## Gallus gallus DAZAP1 (DAZ associated protein 1)

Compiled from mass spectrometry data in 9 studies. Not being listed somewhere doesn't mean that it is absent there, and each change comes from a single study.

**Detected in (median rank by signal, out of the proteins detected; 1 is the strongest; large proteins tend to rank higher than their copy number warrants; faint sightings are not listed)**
midbrain: #350 of 5800 (1 study)
liver: #950 of 5300 (1 study)
DT40 cells: #1200 of 5100 (2 studies, 820 to 1700)
bursa of Fabricius (Gallus gallus with Reticuloendotheliosis virus): #1600 of 5600 (1 study)
brain: #1900 of 6300 (1 study)
embryonic fibroblasts: #1600 of 2300 (1 study)
chondrogenic micromass culture: #3400 of 5900 (1 study)

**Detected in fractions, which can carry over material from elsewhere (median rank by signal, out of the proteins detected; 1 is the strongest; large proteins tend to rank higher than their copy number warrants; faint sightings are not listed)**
DT40 cells, chromatin: #200 of 4200 (1 study)

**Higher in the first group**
chondrogenic micromass cultures from chicken embryonic limb bud chondroprogenitor cells | day 15 vs day 1 of chondrogenic culture | 1.8-fold (n=3)

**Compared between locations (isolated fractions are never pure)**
Gallus gallus embryo cells | migrasomes (collagen) vs cell body | 3-fold lower (n=3)
Gallus gallus embryo cells | migrasomes (trypsin) vs cell body | 2.6-fold lower (n=2)